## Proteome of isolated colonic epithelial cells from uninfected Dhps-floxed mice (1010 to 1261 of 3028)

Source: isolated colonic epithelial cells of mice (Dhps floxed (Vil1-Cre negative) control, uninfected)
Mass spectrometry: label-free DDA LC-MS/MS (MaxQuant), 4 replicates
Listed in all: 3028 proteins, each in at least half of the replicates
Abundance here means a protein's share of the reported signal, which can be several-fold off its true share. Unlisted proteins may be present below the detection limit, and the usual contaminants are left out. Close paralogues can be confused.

| Rank | Symbol | Protein name | Share (ppm) | Found in |
| --- | --- | --- | --- | --- |
| 1010 | Gars1 | Glycine--tRNA ligase | 75 | 4/4 |
| 1011 | Stoml2 | Stomatin-like protein 2, mitochondrial | 75 | 4/4 |
| 1012 | Asah1 | Acid ceramidase | 74 | 4/4 |
| 1013 | Stip1 | Stress-induced-phosphoprotein 1 | 74 | 4/4 |
| 1014 | Pycr2 | Pyrroline-5-carboxylate reductase 2 | 74 | 4/4 |
| 1015 | Cox7c | Cytochrome c oxidase subunit 7C, mitochondrial | 74 | 4/4 |
| 1016 | Slc26a3 | Chloride anion exchanger | 74 | 4/4 |
| 1017 | Eif2s1 | Eukaryotic translation initiation factor 2 subunit 1 | 74 | 4/4 |
| 1018 | Tapbp | Tapasin | 74 | 4/4 |
| 1019 | Ttc39b | Tetratricopeptide repeat protein 39B | 74 | 4/4 |
| 1020 | Cox6a1 | Cytochrome c oxidase subunit 6A1, mitochondrial | 74 | 4/4 |
| 1021 | Fermt2 | Fermitin family homolog 2 | 74 | 4/4 |
| 1022 | Hm13 | Signal peptide peptidase | 74 | 4/4 |
| 1023 | Ilvbl | 2-hydroxyacyl-CoA lyase 2 | 74 | 4/4 |
| 1024 | Micu1 | Calcium uptake protein 1, mitochondrial | 73 | 4/4 |
| 1025 | Ptp4a1 | Protein tyrosine phosphatase type IVA 1 | 73 | 4/4 |
| 1026 | Rtn1 | Reticulon-1 | 73 | 4/4 |
| 1027 | Dhrs7 | Dehydrogenase/reductase SDR family member 7 | 73 | 4/4 |
| 1028 | Nup155 | Nuclear pore complex protein Nup155 | 73 | 4/4 |
| 1029 | Preb | Guanine nucleotide-exchange factor SEC12 | 73 | 4/4 |
| 1030 | Armc6 | Armadillo repeat-containing protein 6 | 73 | 4/4 |
| 1031 | Ruvbl1 | RuvB-like 1 | 73 | 4/4 |
| 1032 | Pmpca | Mitochondrial-processing peptidase subunit alpha | 72 | 4/4 |
| 1033 | Nipsnap2 | Protein NipSnap homolog 2 | 72 | 4/4 |
| 1034 | Qars1 | Glutamine--tRNA ligase | 72 | 4/4 |
| 1035 | Eif3e | Eukaryotic translation initiation factor 3 subunit E | 72 | 4/4 |
| 1036 | Tmem43 | Transmembrane protein 43 | 72 | 4/4 |
| 1037 | Mccc2 | Methylcrotonoyl-CoA carboxylase beta chain, mitochondrial | 72 | 4/4 |
| 1038 | Slc35c1 | GDP-fucose transporter 1 | 72 | 4/4 |
| 1039 | Slirp | SRA stem-loop-interacting RNA-binding protein, mitochondrial | 72 | 4/4 |
| 1040 | Napa | Alpha-soluble NSF attachment protein | 72 | 4/4 |
| 1041 | Mrps30 | Large ribosomal subunit protein mL65 | 72 | 4/4 |
| 1042 | Ndufb8 | NADH dehydrogenase [ubiquinone] 1 beta subcomplex subunit 8, mitochondrial | 72 | 4/4 |
| 1043 | Snrpf | Small nuclear ribonucleoprotein F | 71 | 4/4 |
| 1044 | Dynll1/Dynll2 | Dynein light chain 1, cytoplasmic | 71 | 4/4 |
| 1045 | Metap2 | Methionine aminopeptidase 2 | 71 | 4/4 |
| 1046 | Dpm1 | Dolichol-phosphate mannosyltransferase subunit 1 | 71 | 4/4 |
| 1047 | Sec11a | Signal peptidase complex catalytic subunit SEC11A | 71 | 4/4 |
| 1048 | Capza1 | F-actin-capping protein subunit alpha-1 | 71 | 4/4 |
| 1049 | Cltb | Clathrin light chain B | 71 | 4/4 |
| 1050 | Scarb2 | Lysosome membrane protein 2 | 71 | 4/4 |
| 1051 | Ptrh2 | Peptidyl-tRNA hydrolase 2, mitochondrial | 70 | 4/4 |
| 1052 | Pigs | GPI-anchor transamidase component PIGS | 70 | 4/4 |
| 1053 | Lasp1 | LIM and SH3 domain protein 1 | 70 | 4/4 |
| 1054 | Gstt3 | Glutathione S-transferase theta-3 | 70 | 4/4 |
| 1055 | Ptges3 | Prostaglandin E synthase 3 | 70 | 4/4 |
| 1056 | Mydgf | Myeloid-derived growth factor | 70 | 4/4 |
| 1057 | Safb | Scaffold attachment factor B1 | 70 | 4/4 |
| 1058 | Eci2 | Enoyl-CoA delta isomerase 2 | 69 | 4/4 |
| 1059 | Srpra | Signal recognition particle receptor subunit alpha | 69 | 4/4 |
| 1060 | Lta4h | Leukotriene A-4 hydrolase | 69 | 4/4 |
| 1061 | Lgals9 | Galectin-9 | 69 | 4/4 |
| 1062 | Fcsk | L-fucose kinase | 69 | 4/4 |
| 1063 | Smarcc2 | SWI/SNF complex subunit SMARCC2 | 69 | 4/4 |
| 1064 | Chchd2 | Coiled-coil-helix-coiled-coil-helix domain-containing protein 2 | 69 | 4/4 |
| 1065 | Akr7a2 | Aflatoxin B1 aldehyde reductase member 2 | 69 | 4/4 |
| 1066 | Clptm1 | Putative lipid scramblase CLPTM1 | 69 | 4/4 |
| 1067 | Psmc2 | 26S proteasome regulatory subunit 7 | 68 | 4/4 |
| 1068 | Slc27a4 | Long-chain fatty acid transport protein 4 | 68 | 4/4 |
| 1069 | Tgoln1/Tgoln2 | Trans-Golgi network integral membrane protein 1 | 68 | 4/4 |
| 1070 | Acot8 | Acyl-coenzyme A thioesterase 8 | 68 | 4/4 |
| 1071 | Srrt | Serrate RNA effector molecule homolog | 68 | 4/4 |
| 1072 | S100a16 | Protein S100-A16 | 68 | 4/4 |
| 1073 | Rsl1d1 | Ribosomal L1 domain-containing protein 1 | 68 | 4/4 |
| 1074 | Rtcb | RNA-splicing ligase RtcB homolog | 68 | 4/4 |
| 1075 | Mtx1 | Metaxin-1 | 68 | 4/4 |
| 1076 | Ero1a | ERO1-like protein alpha | 68 | 4/4 |
| 1077 | Ufl1 | E3 UFM1-protein ligase 1 | 67 | 4/4 |
| 1078 | St3gal6 | Type 2 lactosamine alpha-2,3-sialyltransferase | 67 | 4/4 |
| 1079 | Lamp2 | Lysosome-associated membrane glycoprotein 2 | 67 | 4/4 |
| 1080 | Cyp4f14 | Leukotriene-B4 omega-hydroxylase 3 | 67 | 4/4 |
| 1081 | Fam83h | Protein FAM83H | 67 | 4/4 |
| 1082 | Atp12a | Potassium-transporting ATPase alpha chain 2 | 67 | 4/4 |
| 1083 | Ebp | 3-beta-hydroxysteroid-Delta(8),Delta(7)-isomerase | 67 | 4/4 |
| 1084 | Aldh4a1 | Delta-1-pyrroline-5-carboxylate dehydrogenase, mitochondrial | 67 | 4/4 |
| 1085 | Ptgr3 | Prostaglandin reductase-3 | 67 | 4/4 |
| 1086 | Cxadr | Coxsackievirus and adenovirus receptor homolog | 67 | 4/4 |
| 1087 | Sptlc2 | Serine palmitoyltransferase 2 | 67 | 4/4 |
| 1088 | Fkbp4 | Peptidyl-prolyl cis-trans isomerase FKBP4 | 67 | 4/4 |
| 1089 | St3gal4 | CMP-N-acetylneuraminate-beta-galactosamide-alpha-2,3-sialyltransferase 4 | 66 | 4/4 |
| 1090 | Pigt | GPI-anchor transamidase component PIGT | 66 | 4/4 |
| 1091 | Arl8b | ADP-ribosylation factor-like protein 8B | 66 | 4/4 |
| 1092 | Rhot2 | Mitochondrial Rho GTPase 2 | 66 | 4/4 |
| 1093 | Gale | UDP-glucose 4-epimerase | 66 | 4/4 |
| 1094 | Dhrs1 | Dehydrogenase/reductase SDR family member 1 | 66 | 4/4 |
| 1095 | Atp6v1b2 | V-type proton ATPase subunit B, brain isoform | 66 | 4/4 |
| 1096 | Eif3b | Eukaryotic translation initiation factor 3 subunit B | 65 | 4/4 |
| 1097 | Stx12 | Syntaxin-12 | 65 | 4/4 |
| 1098 | Rbm25 | RNA-binding protein 25 | 65 | 4/4 |
| 1099 | Tram1 | Translocating chain-associated membrane protein 1 | 65 | 4/4 |
| 1100 | Psmd3 | 26S proteasome non-ATPase regulatory subunit 3 | 65 | 4/4 |
| 1101 | B2m | Beta-2-microglobulin | 65 | 4/4 |
| 1102 | Gls | Glutaminase kidney isoform, mitochondrial | 65 | 4/4 |
| 1103 | Park7 | Parkinson disease protein 7 homolog | 64 | 4/4 |
| 1104 | Ilk | Scaffold protein ILK | 64 | 4/4 |
| 1105 | Nars1 | Asparagine--tRNA ligase, cytoplasmic | 64 | 4/4 |
| 1106 | Cpox | Oxygen-dependent coproporphyrinogen-III oxidase, mitochondrial | 64 | 4/4 |
| 1107 | Usp5 | Ubiquitin carboxyl-terminal hydrolase 5 | 64 | 4/4 |
| 1108 | Sap18 | Histone deacetylase complex subunit SAP18 | 64 | 4/4 |
| 1109 | Arfgap3 | ADP-ribosylation factor GTPase-activating protein 3 | 64 | 4/4 |
| 1110 | Impa1 | Inositol monophosphatase 1 | 64 | 4/4 |
| 1111 | Clpp | ATP-dependent Clp protease proteolytic subunit, mitochondrial | 64 | 4/4 |
| 1112 | Txndc12 | Thioredoxin domain-containing protein 12 | 64 | 4/4 |
| 1113 | Myo19 | Unconventional myosin-XIX | 64 | 4/4 |
| 1114 | Sdf2l1 | Stromal cell-derived factor 2-like protein 1 | 63 | 4/4 |
| 1115 | Ctsc | Dipeptidyl peptidase 1 | 63 | 4/4 |
| 1116 | Tmem214 | Transmembrane protein 214 | 63 | 4/4 |
| 1117 | Emd | Emerin | 63 | 4/4 |
| 1118 | Hid1 | Protein HID1 | 63 | 4/4 |
| 1119 | Plin3 | Perilipin-3 | 63 | 4/4 |
| 1120 | Ahsa1 | Activator of 90 kDa heat shock protein ATPase homolog 1 | 63 | 4/4 |
| 1121 | Trp53i11 | Tumor protein p53-inducible protein 11 | 63 | 4/4 |
| 1122 | Psmb1 | Proteasome subunit beta type-1 | 63 | 4/4 |
| 1123 | Cdipt | CDP-diacylglycerol--inositol 3-phosphatidyltransferase | 63 | 4/4 |
| 1124 | Psmd6 | 26S proteasome non-ATPase regulatory subunit 6 | 62 | 4/4 |
| 1125 | Itga3 | Integrin alpha-3 | 62 | 4/4 |
| 1126 | Psmd1 | 26S proteasome non-ATPase regulatory subunit 1 | 62 | 4/4 |
| 1127 | Pnpt1 | Polyribonucleotide nucleotidyltransferase 1, mitochondrial | 62 | 4/4 |
| 1128 | Pura | Transcriptional activator protein Pur-alpha | 62 | 4/4 |
| 1129 | Pnn | Pinin | 62 | 4/4 |
| 1130 | Pkp3 | Plakophilin-3 | 62 | 4/4 |
| 1131 | Puf60 | Poly(U)-binding-splicing factor PUF60 | 61 | 4/4 |
| 1132 | Gpx1 | Glutathione peroxidase 1 | 61 | 4/4 |
| 1133 | Fdps | Farnesyl pyrophosphate synthase | 61 | 4/4 |
| 1134 | Micos10 | MICOS complex subunit Mic10 | 61 | 4/4 |
| 1135 | Tmco1 | Calcium load-activated calcium channel | 61 | 4/4 |
| 1136 | Ehd4 | EH domain-containing protein 4 | 61 | 4/4 |
| 1137 | Tor1aip2 | Torsin-1A-interacting protein 2 | 61 | 4/4 |
| 1138 | Casp1 | Caspase-1 | 61 | 4/4 |
| 1139 | Cope | Coatomer subunit epsilon | 61 | 4/4 |
| 1140 | Armc10 | Armadillo repeat-containing protein 10 | 60 | 4/4 |
| 1141 | Efhd2 | EF-hand domain-containing protein D2 | 60 | 4/4 |
| 1142 | Isoc2a | Isochorismatase domain-containing protein 2A | 60 | 4/4 |
| 1143 | Cbr4 | 3-oxoacyl-[acyl-carrier-protein] reductase | 60 | 4/4 |
| 1144 | Pnp | Purine nucleoside phosphorylase | 60 | 4/4 |
| 1145 | Hmga1 | High mobility group protein HMG-I/HMG-Y | 60 | 4/4 |
| 1146 | Rab21 | Ras-related protein Rab-21 | 60 | 4/4 |
| 1147 | Actl6a | Actin-like protein 6A | 60 | 4/4 |
| 1148 | Elapor1 | Endosome/lysosome-associated apoptosis and autophagy regulator 1 | 60 | 4/4 |
| 1149 | F11r | Junctional adhesion molecule A | 60 | 4/4 |
| 1150 | Afdn | Afadin | 60 | 4/4 |
| 1151 | B4galt1 | Beta-1,4-galactosyltransferase 1 | 60 | 4/4 |
| 1152 | Glod4 | Glyoxalase domain-containing protein 4 | 60 | 4/4 |
| 1153 | Llgl2 | LLGL scribble cell polarity complex component 2 | 60 | 4/4 |
| 1154 | Fahd1 | Oxaloacetate tautomerase FAHD1, mitochondrial | 60 | 4/4 |
| 1155 | Psma4 | Proteasome subunit alpha type-4 | 60 | 4/4 |
| 1156 | Cox7b | Cytochrome c oxidase subunit 7B, mitochondrial | 60 | 4/4 |
| 1157 | Cbr3 | Carbonyl reductase [NADPH] 3 | 60 | 4/4 |
| 1158 | Rpl36a | Large ribosomal subunit protein eL42 | 59 | 4/4 |
| 1159 | Ndufa3 | NADH dehydrogenase [ubiquinone] 1 alpha subcomplex subunit 3 | 59 | 4/4 |
| 1160 | Crip1 | Cysteine-rich protein 1 | 59 | 4/4 |
| 1161 | Mrps22 | Small ribosomal subunit protein mS22 | 59 | 4/4 |
| 1162 | Lama5 | Laminin subunit alpha-5 | 59 | 4/4 |
| 1163 | Mrpl15 | Large ribosomal subunit protein uL15m | 59 | 4/4 |
| 1164 | Stx7 | Syntaxin-7 | 59 | 4/4 |
| 1165 | Otub1 | Ubiquitin thioesterase OTUB1 | 58 | 4/4 |
| 1166 | Atp8b1 | Phospholipid-transporting ATPase IC | 58 | 4/4 |
| 1167 | Gorasp2 | Golgi reassembly-stacking protein 2 | 58 | 4/4 |
| 1168 | Tjp1 | Tight junction protein 1 | 58 | 4/4 |
| 1169 | Mtx2 | Metaxin-2 | 58 | 4/4 |
| 1170 | Tbl2 | Transducin beta-like protein 2 | 58 | 4/4 |
| 1171 | Epb41l1 | Band 4.1-like protein 1 | 58 | 4/4 |
| 1172 | Zmpste24 | CAAX prenyl protease 1 homolog | 58 | 4/4 |
| 1173 | Snrpg | Small nuclear ribonucleoprotein G | 58 | 4/4 |
| 1174 | Tmem33 | Transmembrane protein 33 | 58 | 4/4 |
| 1175 | Psmc6 | 26S proteasome regulatory subunit 10B | 58 | 4/4 |
| 1176 | Fau | Ubiquitin-like FUBI-ribosomal protein eS30 fusion protein | 58 | 4/4 |
| 1177 | Sec11c | Signal peptidase complex catalytic subunit SEC11C | 58 | 4/4 |
| 1178 | Ykt6 | Synaptobrevin homolog YKT6 | 57 | 4/4 |
| 1179 | Txnrd1 | Thioredoxin reductase 1, cytoplasmic | 57 | 4/4 |
| 1180 | Reep5 | Receptor expression-enhancing protein 5 | 57 | 4/4 |
| 1181 | Clmn | Calmin | 57 | 4/4 |
| 1182 | Thoc2 | THO complex subunit 2 | 57 | 4/4 |
| 1183 | Ctbp1 | C-terminal-binding protein 1 | 57 | 4/4 |
| 1184 | Pdcd6 | Programmed cell death protein 6 | 57 | 4/4 |
| 1185 | Niban2 | Protein Niban 2 | 57 | 4/4 |
| 1186 | Cav1 | Caveolin-1 | 57 | 4/4 |
| 1187 | Magoh/Magohb | Protein mago nashi homolog | 57 | 4/4 |
| 1188 | Mthfd1 | C-1-tetrahydrofolate synthase, cytoplasmic | 57 | 4/4 |
| 1189 | Hcfc1 | Host cell factor 1 | 57 | 4/4 |
| 1190 | Set | Protein SET | 57 | 4/4 |
| 1191 | Nup93 | Nuclear pore complex protein Nup93 | 56 | 4/4 |
| 1192 | Gna13 | Guanine nucleotide-binding protein subunit alpha-13 | 56 | 4/4 |
| 1193 | Aqp4 | Aquaporin-4 | 56 | 4/4 |
| 1194 | Mtnd1 | NADH-ubiquinone oxidoreductase chain 1 | 56 | 4/4 |
| 1195 | Flii | Protein flightless-1 homolog | 56 | 4/4 |
| 1196 | Slc4a7 | Sodium bicarbonate cotransporter 3 | 56 | 4/4 |
| 1197 | Soat1 | Sterol O-acyltransferase 1 | 56 | 4/4 |
| 1198 | Ephx1 | Epoxide hydrolase 1 | 56 | 4/4 |
| 1199 | Smc3 | Structural maintenance of chromosomes protein 3 | 56 | 4/4 |
| 1200 | Ghitm | Growth hormone-inducible transmembrane protein | 56 | 4/4 |
| 1201 | Slc6a14 | Sodium- and chloride-dependent neutral and basic amino acid transporter B(0+) | 55 | 4/4 |
| 1202 | Coa3 | Cytochrome c oxidase assembly factor 3 homolog, mitochondrial | 55 | 4/4 |
| 1203 | Fmo5 | Flavin-containing monooxygenase 5 | 55 | 4/4 |
| 1204 | Sec62 | Translocation protein SEC62 | 55 | 4/4 |
| 1205 | Sumo2/Sumo3 | Small ubiquitin-related modifier 2 | 55 | 4/4 |
| 1206 | Bclaf1 | Bcl-2-associated transcription factor 1 | 55 | 4/4 |
| 1207 | Ap2a1 | AP-2 complex subunit alpha-1 | 55 | 4/4 |
| 1208 | Cotl1 | Coactosin-like protein | 55 | 4/4 |
| 1209 | Myl9 | Myosin regulatory light polypeptide 9 | 54 | 4/4 |
| 1210 | Slc25a4 | ADP/ATP translocase 1 | 54 | 4/4 |
| 1211 | Rpl37a | Large ribosomal subunit protein eL43 | 54 | 4/4 |
| 1212 | Cd9 | CD9 antigen | 54 | 4/4 |
| 1213 | Rangap1 | Ran GTPase-activating protein 1 | 54 | 4/4 |
| 1214 | Abce1 | ATP-binding cassette sub-family E member 1 | 54 | 4/4 |
| 1215 | Ubtf | Nucleolar transcription factor 1 | 54 | 4/4 |
| 1216 | Dkc1 | H/ACA ribonucleoprotein complex subunit DKC1 | 54 | 4/4 |
| 1217 | Ociad1 | OCIA domain-containing protein 1 | 54 | 4/4 |
| 1218 | Rmdn1 | Regulator of microtubule dynamics protein 1 | 54 | 4/4 |
| 1219 | Cyfip1 | Cytoplasmic FMR1-interacting protein 1 | 54 | 4/4 |
| 1220 | Sec63 | Translocation protein SEC63 homolog | 54 | 4/4 |
| 1221 | Rps21 | Small ribosomal subunit protein eS21 | 54 | 3/4 |
| 1222 | Aldh1a1/Aldh1a7 | Aldehyde dehydrogenase 1A1 | 54 | 4/4 |
| 1223 | Pak2 | Serine/threonine-protein kinase PAK 2 | 53 | 4/4 |
| 1224 | Srsf4 | Serine/arginine-rich splicing factor 4 | 53 | 4/4 |
| 1225 | Kras | GTPase KRas | 53 | 4/4 |
| 1226 | Tspo | Translocator protein | 53 | 4/4 |
| 1227 | Pabpn1 | Polyadenylate-binding protein 2 | 53 | 4/4 |
| 1228 | G6pdx | Glucose-6-phosphate 1-dehydrogenase X | 53 | 4/4 |
| 1229 | Psmc3 | 26S proteasome regulatory subunit 6A | 53 | 4/4 |
| 1230 | Slc35a2 | UDP-galactose translocator | 53 | 4/4 |
| 1231 | Kgd4 | Alpha-ketoglutarate dehydrogenase component 4 | 52 | 4/4 |
| 1232 | Dnaja1 | DnaJ homolog subfamily A member 1 | 52 | 4/4 |
| 1233 | Csnk2a1 | Casein kinase II subunit alpha | 52 | 4/4 |
| 1234 | Lpcat3 | Lysophospholipid acyltransferase 5 | 52 | 4/4 |
| 1235 | Cd177 | CD177 antigen | 52 | 4/4 |
| 1236 | Camk2d | Calcium/calmodulin-dependent protein kinase type II subunit delta | 52 | 4/4 |
| 1237 | Fkbp8 | Peptidyl-prolyl cis-trans isomerase FKBP8 | 52 | 4/4 |
| 1238 | Gnai3 | Guanine nucleotide-binding protein G(i) subunit alpha-3 | 52 | 4/4 |
| 1239 | Hmgn2 | Non-histone chromosomal protein HMG-17 | 51 | 4/4 |
| 1240 | Mat2a | S-adenosylmethionine synthase isoform type-2 | 51 | 4/4 |
| 1241 | Slc39a7 | Zinc transporter SLC39A7 | 51 | 4/4 |
| 1242 | Cab39 | Calcium-binding protein 39 | 51 | 4/4 |
| 1243 | Tmem109 | Voltage-gated monoatomic cation channel TMEM109 | 51 | 4/4 |
| 1244 | Fis1 | Mitochondrial fission 1 protein | 51 | 4/4 |
| 1245 | Spr | Sepiapterin reductase | 51 | 4/4 |
| 1246 | Scamp1 | Secretory carrier-associated membrane protein 1 | 51 | 4/4 |
| 1247 | Ndufb1 | NADH dehydrogenase [ubiquinone] 1 beta subcomplex subunit 1 | 51 | 4/4 |
| 1248 | Cdhr5 | Cadherin-related family member 5 | 51 | 4/4 |
| 1249 | Tpm4 | Tropomyosin alpha-4 chain | 51 | 4/4 |
| 1250 | Chga | Chromogranin-A | 51 | 4/4 |
| 1251 | Scpep1 | Retinoid-inducible serine carboxypeptidase | 51 | 4/4 |
| 1252 | Rbm8a | RNA-binding protein 8A | 51 | 4/4 |
| 1253 | Psmd7 | 26S proteasome non-ATPase regulatory subunit 7 | 51 | 4/4 |
| 1254 | Arl6ip5 | PRA1 family protein 3 | 50 | 4/4 |
| 1255 | Mapk1 | Mitogen-activated protein kinase 1 | 50 | 4/4 |
| 1256 | Anxa5 | Annexin A5 | 50 | 4/4 |
| 1257 | Psmb3 | Proteasome subunit beta type-3 | 50 | 4/4 |
| 1258 | Picalm | Phosphatidylinositol-binding clathrin assembly protein | 50 | 4/4 |
| 1259 | Tpt1 | Translationally-controlled tumor protein | 50 | 4/4 |
| 1260 | Pmpcb | Mitochondrial-processing peptidase subunit beta | 50 | 4/4 |
| 1261 | Esd | S-formylglutathione hydrolase | 50 | 4/4 |